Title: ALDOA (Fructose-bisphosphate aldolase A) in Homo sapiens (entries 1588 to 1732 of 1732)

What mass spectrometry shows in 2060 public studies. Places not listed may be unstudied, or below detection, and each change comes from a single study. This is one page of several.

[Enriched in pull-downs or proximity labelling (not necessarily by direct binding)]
• streptavidin pull-downs of biotinylated proteins from CD9-knockout human A549 lung epithelial cells; CD9-TurboID vs cytosolic TurboID, 30 min biotin: 2.9x (n=3)
• neutravidin pull-downs of biotinylated proteins from human adipocytes differentiated in culture from adipose-derived progenitor cells; PLIN1-APEX2 labeling vs negative control without H2O2, both with forskolin: 6.4x (n=3)
• co-immunoprecipitates from transfected human cells; IL-23alpha co-IP vs empty vector, both UV-irradiated: 2.8x (n=3)
• streptavidin pull-downs of biotinylated proteins from human cells expressing APEX constructs; APEX-KCNK3 pull-down vs YFP or empty-vector control: 44x (n=3)
• BioID proximity-labeling pull-downs from human Flp-In T-REx 293 cells; BirA-ADAR1 p110 EAA mutant vs BirA-GFP, both interferon alpha 2a treated: quantified only in p110 EAA IFN (n=3)
• streptavidin pull-downs of biotinylated nuclear proteins from human HCT116 cells; RBM42-APEX2 pull-down vs parental control without APEX2, untreated: 13x (n=3)
• streptavidin pull-downs of biotinylated nuclear proteins from human HCT116 cells; RBM42-APEX2 pull-down vs parental control without APEX2, both etoposide-treated: 16x (n=3)
• immunoprecipitates from human HCT116 colon carcinoma cells; anti-p62 immunoprecipitation vs IgG control, tetrasomy 5 cells with DMSO: 3.6x (n=4)
• immunoprecipitates from human HCT116 colon carcinoma cells; anti-p62 immunoprecipitation vs IgG control, tetrasomy 5 cells with bafilomycin A1: 5.4x (n=4)
• Strep-Tactin pull-downs from human HEK293 Flp-In T-REx cells stably expressing Strep-HA tagged bait proteins; PP1alpha pull-down vs GFP alone: 5.5x (n=3)
• streptavidin pull-downs of biotinylated proteins from human HEK293 cells; APEX2-CFTR WT pull-down vs non-transfected cells: 63x (n=3)
• streptavidin pull-downs of APEX-ABCC4 proximity labeling in ABCC4-knockout HEK293 cells; APEX-ABCC4 vs knockout cells without APEX construct, DMSO-treated: quantified only in ABCC4 DMSO (n=2)
• StrepTactin pull-downs from doxycycline-induced human HEK 293 cells overexpressing a Strep-HA-tagged bait; SLC4A2 pull-down vs GFP alone: quantified only in SLC4A2 (n=2)
• anti-HA pull-downs from human HEK293 cells; CPOX-HA pull-down vs mock: quantified only in CPOX-HA (n=4)
• human 293T cells expressing APEX2 alone or APEX2-tagged ER exit site components; APEX2-SEC12 vs APEX2 alone, in parental cells: 2.6x (n=4)
• human 293T cells expressing APEX2 alone or APEX2-tagged ER exit site components; APEX2-SEC13 vs APEX2 alone, in parental cells: 2.8x (n=4)
• human 293T cells expressing APEX2 alone or APEX2-tagged ER exit site components; APEX2-SEC23B vs APEX2 alone, in parental cells: 2.1x (n=4)
• human 293T cells expressing APEX2 alone or APEX2-tagged ER exit site components; APEX2-SEC31A vs APEX2 alone, in parental cells: 2.2x (n=4); this study has 9 more such comparisons
• anti-p53 (DO1) RIME pull-downs from nuclei of human HepG2 cells; p53 pull-down vs IgG control, in starvation medium: 2.5x (n=3)
• anti-ISG15 immunoprecipitates from human MDA-MB-231 breast cancer cells; ISG15 pull-down in wild-type vs ISG15 knockout cells: 34x (n=2)
• anti-ISG15 immunoprecipitates from human MDA-MB-231 breast cancer cells; ISG15 pull-down in wild-type vs UBE2L6 (UBC8) knockout cells: 21x (n=2)
• streptavidin pull-downs of cell-surface proximity-labelled human MEL562 melanoma cells; TLR7 probe vs IgG control: 12x (n=3)
• affinity purifications from human OVCAR5 cells; PPP4R3A-Venus vs Venus alone, V5-CT45 cells, untreated: quantified only in CT45 R3A (n=3)
• streptavidin pull-downs from patient-derived glioblastoma culture U3047MG; endocytosed biotinylated capture vs control capture, hypoxia: 5.5x (n=3)
• KMT2A-rearranged B-cell precursor acute lymphoblastic leukemia patient-derived xenograft cells isolated from spleens of NSG mice; surface biotinylation pull-down vs non-biotinylated control: 4.4x (n=11)
• streptavidin pull-downs from human SH-SY5Y cells stably expressing myc-APEX2-CCNF; APEX2-CCNF biotinylation with biotin-phenol vs without biotin-phenol: 3.1x (n=3)
• streptavidin pull-downs from human U87MG glioma cells; surface-biotinylated capture vs control capture, normoxia: 8.1x (n=3)
• streptavidin pull-downs from human U87MG glioma cells; surface-biotinylated capture vs control capture, hypoxia: 18x (n=3)

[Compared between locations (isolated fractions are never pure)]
• Homo sapiens extracellular vesicles; adipocyte-fraction EVs vs stromal vascular fraction EVs: 2.2x lower (n=11)
• Homo sapiens; primary adipocytes vs stromal vascular fraction: 3.2x higher (n=7)
• Homo sapiens ascites; EV-rich SEC fraction vs bulk protein SEC fraction: 5.5x higher (n=12)
• Homo sapiens; blood outgrowth endothelial cells vs umbilical vein endothelial cells, both untreated: 1.7x higher (n=3)
• extracellular vesicles isolated by density gradient from postmortem brain tissue of individuals with Alzheimer's disease; density fraction 4 (endo-lysosomal-enriched EVs) vs fraction 1 (plasma membrane-enriched EVs): 2.3x lower (n=8)
• extracellular vesicles isolated by density gradient from postmortem brain tissue of individuals with Alzheimer's disease; density fraction 7 (mitochondria-enriched EVs) vs fraction 4 (endo-lysosomal-enriched EVs): 2x lower (n=8)
• extracellular vesicles isolated by density gradient from postmortem brain tissue of individuals with Alzheimer's disease; density fraction 8 vs fraction 1: 4.7x lower (n=5)
• Homo sapiens cardiac progenitor cells extracellular vesicles; P1 subpopulation vs unfractionated bulk sEVs: 2.3x higher (n=4)
• Homo sapiens cardiac progenitor cells extracellular vesicles; P2 subpopulation vs unfractionated bulk sEVs: 1.6x lower (n=4)
• small extracellular vesicles from human cardiac progenitor cell cultures, SEC-separated; P1 vs P2 subpopulation: 3.9x higher (n=4)
• small extracellular vesicles from human cardiac progenitor cell cultures, SEC-separated; P3 vs P2 subpopulation: 1.8x higher (n=4)
• Homo sapiens CD4+ T cells; nucleus vs cytosol, resting cells: 4.7x lower (n=3)
• Homo sapiens CD4+ T cells; membrane/organelle fraction vs cytosol, resting cells: 3.4x lower (n=3)
• cortical brain tissue of healthy adult humans; isolated cerebral vessels vs bulk cortical tissue: 11x lower (n=4)
• Homo sapiens cultured cells; nucleus vs cytoplasm in mock-infected cells: 7.2x lower (n=4)
• conditioned medium of human DiFi colorectal cancer cells; exomeres vs extracellular vesicle pellet, 2D culture: 6.2x higher (n=3)
• conditioned medium of human DiFi colorectal cancer cells; supermeres vs extracellular vesicle pellet, 2D culture: 4.5x higher (n=3)
• conditioned medium of human DiFi colorectal cancer cells; exomeres vs extracellular vesicle pellet, 3D culture: 5x higher (n=3)
• conditioned medium of human DiFi colorectal cancer cells; supermeres vs extracellular vesicle pellet, 3D culture: 3.2x higher (n=3)
• conditioned medium of human DiFi colorectal cancer cells grown in a 3D hollow-fiber bioreactor; non-vesicular fraction vs small EVs: 4.1x lower (n=4)
• Homo sapiens; fibroblasts vs embryonic stem cells: 1.6x lower (n=3)
• Homo sapiens foreskin fibroblasts; nuclear vs cytoplasmic fraction, mock-infected: 27x lower (n=3)
• FFPE IDH-wild-type glioblastoma tissue sections; red HAVOC partition vs bulk section: 1.7x lower (n=3)
• FFPE IDH-wild-type glioblastoma tissue sections; yellow vs red HAVOC partition: 1.5x higher (n=3)
• Homo sapiens plasma membrane; HBMEC/ciB vs hCMEC/D3 plasma membrane: 1.7x higher (n=3)
• Homo sapiens HEK293F cells; nuclear fraction vs cytoplasmic fraction: 12x lower (n=4)
• human HEK293T cells expressing cleavable epitope-tagged REEP5; microsomes vs cell lysate: 1.5x lower (n=3)
• Homo sapiens; hepatic stellate cells vs hepatocytes: 17x higher (n=3)
• Homo sapiens; HT-29 cells vs iPSCs: 1.9x higher (n=3)
• Homo sapiens iPSC-derived cortical neurons; neurites vs somata, wild-type ZNF804A: 1.6x higher (n=5)
• Homo sapiens; KURAMOCHI vs OVSAHO cells: 1.5x higher (n=6)
• sorted cells of the IDH1-mutant astrocytoma-derived line LGG275 after growth factor withdrawal; CD44-negative GLAST-negative oligodendrocyte-like cells vs CD44-positive GLAST-positive astrocyte-like cells: 1.7x lower (n=3)
• Homo sapiens; liver sinusoidal endothelial cells vs hepatocytes: 9.7x higher (n=3)
• Homo sapiens; MCF-7 vs HEK293 cells: 3.8x higher (n=3)
• Homo sapiens extracellular vesicles; MDA-MB-231 exosomes vs MCF7 exosomes: 2x lower (n=4)
• extracellular vesicles from human MDA-MB-231 breast cancer cells; MoVes vs small EVs: 3.2x higher (n=3)
• Homo sapiens extracellular vesicles; MDA-MB-453 exosomes vs MCF7 exosomes: 2x higher (n=4)
• Homo sapiens; monocytes vs CD8+ T cells: 1.9x higher (n=4)
• serum-free conditioned medium of human MRC5 lung fibroblasts; extracellular vesicle fraction vs soluble factor fraction: 14x lower (n=5)
• human neural stem cells; nucleus vs whole cell input: 3.5x lower (n=4)
• human neural stem cells; nucleus vs cytosol: 4x lower (n=4)
• Homo sapiens; hSYN1::dTomato+ neurons vs SOX2::EGFP+ progenitors at day 60: 1.3x lower (n=3)
• Homo sapiens; hSYN1::dTomato+ neurons vs SOX2::EGFP+ progenitors at day 90: 1.4x lower (n=3)
• Homo sapiens; ductal organoids vs exocrine tissue: 4.9x higher (n=2)
• Homo sapiens; red blood cells vs dermal interstitial fluid: 3.7x higher (n=5)
• Homo sapiens skeletal muscle; type II vs type I fibers, before training: 1.6x higher (n=12)
• Homo sapiens skeletal muscle fibers; fast-twitch vs slow-twitch fibers, before training: 1.7x higher (n=5)
• Homo sapiens; skull vs pelvis: 1.6x lower (n=15)
• formalin-fixed paraffin-embedded mid-gestation human fetal brain tissue (14-16 gestational weeks); spinal cord vs cerebral cortex: 4.8x higher (n=6)
• human SW480 colorectal cancer cells; small extracellular vesicles vs cell lysate: 2.4x higher (n=3)
• human SW480 colorectal cancer cells; large extracellular vesicles vs cell lysate: 3.5x higher (n=3)
• human SW480 colorectal cancer cells; small membrane-bound remnants vs cell lysate: 2.2x higher (n=3)
• human SW620 colorectal cancer cells; small extracellular vesicles vs cell lysate: 1.8x higher (n=3)
• human SW620 colorectal cancer cells; large extracellular vesicles vs cell lysate: 2.6x higher (n=3)
• human SW620 colorectal cancer cells; small membrane-bound remnants vs cell lysate: 1.5x higher (n=3)
• Homo sapiens; synovial fluid vs blood plasma: 4.1x higher (n=9)
• Homo sapiens trophectoderm stem cells; extruded nanovesicles vs whole cell lysate: 17x lower (n=5)
• Homo sapiens; type 2 vs type 1 fibres, before training: 1.6x higher (n=4)
• Homo sapiens; whole adipose tissue vs stromal vascular fraction: 2.1x higher (n=7)
• Homo sapiens white matter; purified myelin vs white matter homogenate: 2.1x lower (n=2)

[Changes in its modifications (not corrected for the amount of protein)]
• K108 GlyGly(K) remnant of ubiquitin and ISG15 conjugation (P04075): lipid droplets isolated from oleic acid-treated, Mycobacterium tuberculosis-infected human THP-1 macrophages; ISG15 knockdown vs control: 1.8x lower (n=3)
• K140 GlyGly(K) remnant of ubiquitin and ISG15 conjugation (P04075): lipid droplets isolated from oleic acid-treated, Mycobacterium tuberculosis-infected human THP-1 macrophages; ISG15 knockdown vs control: quantified only in Control (n=3)
• K208 acetylation (P04075): human HAP1 cells; HDAC3 knockout with catalytically inactive HDAC3 vs wild type: 1.5x lower (n=3)
• K243 acetylation (P04075): human HAP1 cells; HDAC3 knockout with catalytically inactive HDAC3 vs wild type: 1.5x lower (n=3)
• K312 acetylation (P04075): human HAP1 cells; HDAC3 knockout with catalytically inactive HDAC3 vs wild type: 1.6x lower (n=3)
• K322 acetylation (P04075): human HAP1 cells; HDAC3 knockout with catalytically inactive HDAC3 vs wild type: 1.5x lower (n=3)
• K322 ubiquitylation (GlyGly on lysine) (P04075): left atrial appendage tissue of patients undergoing cardiac valve surgery; atrial fibrillation vs sinus rhythm: 3.5x lower (n=3)
• K330 acetylation (P04075): human HAP1 cells; HDAC3 knockout with catalytically inactive HDAC3 vs wild type: 1.4x lower (n=3)
• K330 ubiquitylation (GlyGly on lysine) (P04075): left atrial appendage tissue of patients undergoing cardiac valve surgery; atrial fibrillation vs sinus rhythm: 3.5x lower (n=3)
• K342 acetylation (P04075): human HAP1 cells; HDAC3 knockout with catalytically inactive HDAC3 vs wild type: 1.8x lower (n=3)
• K42 GlyGly(K) remnant of ubiquitin and ISG15 conjugation (P04075): lipid droplets isolated from oleic acid-treated, Mycobacterium tuberculosis-infected human THP-1 macrophages; ISG15 knockdown vs control: 2.9x lower (n=3)
• K87 ubiquitination (GlyGly-Lys) (P04075): human A549-ACE2 cells; SARS-CoV-2 infection (24 h) vs mock: quantified only in SARS-CoV-2 24 h (n=4)
• K99 acetylation (P04075): human HAP1 cells; HDAC3 knockout with catalytically inactive HDAC3 vs wild type: 1.6x lower (n=3)
• S160 phosphorylation (P04075): human cardiac myocytes (HCM) in culture; 10% serum (10 min) vs untreated: 14x higher (n=4)
• S272 phosphorylation (P04075): human cardiac myocytes (HCM) in culture; 10% serum (10 min) vs untreated: 1.9x lower (n=4)
• S272 phosphorylation (P04075): human HaCaT cells; 10% serum (10 min) vs untreated: 2.3x lower (n=4)
• S272 phosphorylation (P04075): human MIA PaCa-2 cells; 10% serum (10 min) vs untreated: 2x lower (n=4)
• S272 phosphorylation (P04075): human SU-DHL-4 cells; additional 10% serum (10 min) vs untreated: 5.1x lower (n=4)
• S36 phosphorylation (P04075): left ventricle myocardium of adult humans; advanced heart failure vs non-failing control: 1.7x lower (n=8)
• S36 phosphorylation (P04075): human OVCAR5 ovarian cancer cells; cisplatin for 24 h vs untreated, V5 control cells: 1.9x lower (n=4)
• S36 phosphorylation (P04075): human OVCAR5 ovarian cancer cells; cisplatin for 24 h vs untreated, V5-CT45 cells: 1.8x lower (n=4)
• S36 phosphorylation (P04075): differentiated human SGBS adipocytes at day 12; 2 µM rosiglitazone vs solvent control: 27x higher (n=4)
• S36 phosphorylation (P04075): differentiated human SGBS adipocytes at day 12 vs human SGBS preadipocytes; differentiated adipocytes (solvent) vs preadipocytes: 7.3x lower (n=4)
• S39 phosphorylation (P04075): human OVCAR5 ovarian cancer cells; cisplatin for 24 h vs untreated, V5 control cells: 1.7x lower (n=4)
• S39 phosphorylation (P04075): human OVCAR5 ovarian cancer cells; cisplatin for 24 h vs untreated, V5-CT45 cells: 2.8x lower (n=4)
• S39 phosphorylation (P04075): human retinal pigment epithelial cells; USP7 inhibitor (4 h) vs untreated: 1.4x higher (n=2)
• S39 phosphorylation (P04075): differentiated human SGBS adipocytes at day 12; 2 µM rosiglitazone vs solvent control: quantified only in rosiglitazone (n=4)
• S39 phosphorylation (P04075): differentiated human SGBS adipocytes at day 12 vs human SGBS preadipocytes; differentiated adipocytes (solvent) vs preadipocytes: quantified only in preadipocytes (n=4)
• S46 phosphorylation (P04075): human D425 medulloblastoma cells; Prostetin (250 nM, 1 h) vs DMSO, both stimulated with bFGF: 1.4x lower (n=3)
• S46 phosphorylation (P04075): human NCI-H358 lung cancer cells; MRTX1257 (72 h) vs DMSO: 1.4x lower (n=4)
• S46 phosphorylation (P04075): human MIA PaCa-2 pancreatic cancer cells; MRTX1257 (24 h) vs DMSO: 1.5x higher (n=4)
• S46 phosphorylation (P04075): human PANC-1 pancreatic carcinoma cells; vvDD-IL2 vaccinia virus infection vs mock: 1.4x lower (n=4)
• S46 phosphorylation (P04075): human retinal pigment epithelial cells; USP7 inhibitor (4 h) vs untreated: 1.6x higher (n=2)
• S46 phosphorylation (P04075): human RPE-1 retinal pigment epithelial cells; kinase-dead DYRK1A(K188R)-SFB vs wild-type DYRK1A-SFB overexpression: 1.6x higher (n=4)
• S46 phosphorylation (P04075): differentiated human SGBS adipocytes at day 12; 2 µM rosiglitazone vs solvent control: 3.2x higher (n=4)
• S46 phosphorylation (P04075): human skin-derived mast cells cultured from skin; SCF (30 min) vs untreated: 2.7x higher (n=3)
• S46 phosphorylation (P04075): human skin-derived mast cells cultured from foreskin tissue; SCF (30 min) vs untreated: 2.7x higher (n=3)
• S46 phosphorylation (P04075): human pluripotent stem cells differentiating into cerebral organoids; 8 days vs 0 min of differentiation: 1.5x higher (n=4)
• S46 phosphorylation (P04075): human SW-480 colorectal adenocarcinoma cells; LB-100 (4 µM, 12 h) vs untreated: 2.1x higher (n=4)
• S46 phosphorylation (P04075): human SW837 colorectal cancer cells; MRTX1257 (24 h) vs DMSO: 1.3x higher (n=4)
• T344 phosphorylation (P04075): human ML-1 cells; 10% serum (10 min) vs untreated: 8x lower (n=4)
• T49 phosphorylation (P04075): human retinal pigment epithelial cells; USP7 inhibitor (2 h) vs untreated: 1.5x higher (n=3)
• T49 phosphorylation (P04075): human retinal pigment epithelial cells; USP7 inhibitor (4 h) vs untreated: 1.9x higher (n=2)
• T49 phosphorylation (P04075): human retinal pigment epithelial cells; okadaic acid vs untreated: 1.4x higher (n=3)
• T52 phosphorylation (P04075): human retinal pigment epithelial cells; USP7 inhibitor (2 h) vs untreated: 1.4x higher (n=3)
• T52 phosphorylation (P04075): human retinal pigment epithelial cells; USP7 inhibitor (4 h) vs untreated: 1.8x higher (n=2)
• T52 phosphorylation (P04075): human retinal pigment epithelial cells; okadaic acid vs untreated: 1.5x higher (n=3)
• T9 phosphorylation (P04075): human NCI-H358 lung cancer cells; MRTX1257 (72 h) vs DMSO: 1.5x lower (n=4)
• T9 phosphorylation (P04075): human RPE-1 retinal pigment epithelial cells; DYRK1A(WT)-SFB overexpression vs parental: 1.5x lower (n=4)
• T9 phosphorylation (P04075): human SW837 colorectal cancer cells; MRTX1257 (72 h) vs DMSO: 1.5x lower (n=4)
• Y223 tyrosine phosphorylation (P04075): human HBL1 B-cell lymphoma cells; CSK inhibitor (120 min) vs DMSO: 1.6x lower (n=3)
• Y3 phosphorylation (P04075): human BL-2 Burkitt lymphoma cells; 30 min anti-IgM stimulation vs unstimulated, both with DMSO solvent: 1.5x higher (n=2)
• Y3 phosphorylation (P04075): human K562 chronic myeloid leukemia cells and their imatinib-resistant derivative ImR; imatinib vs untreated in K562: 2.8x lower (n=4)
• Y5 phosphotyrosine (P04075): human TMD8 lymphoma cells expressing BTK; pirtobrutinib vs DMSO in wild-type BTK cells: 2.6x higher (n=2)
• Y5 phosphotyrosine (P04075): human TMD8 lymphoma cells expressing BTK; pirtobrutinib vs DMSO in BTK L528W cells: 1.9x higher (n=3)
• Y5 tyrosine phosphorylation (P04075): human TMD8 B-cell lymphoma cells expressing analog-sensitive CSK-T266G; 3-IB-PP1 (15 min) vs DMSO: 1.7x lower (n=2)